**Canopy FGF-signaling regulator 2 (cnpy2), Danio rerio [Q2L6L0]**

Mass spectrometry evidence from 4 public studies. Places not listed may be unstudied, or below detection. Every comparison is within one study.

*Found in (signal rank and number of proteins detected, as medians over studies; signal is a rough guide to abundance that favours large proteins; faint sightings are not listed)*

- larval trunk  #1700 of 5700 (1 study)
- endothelial cells  #1000 of 2000 (1 study)
- larva  #2800 of 6000 (1 study)
- atrium  #3300 of 5300 (1 study)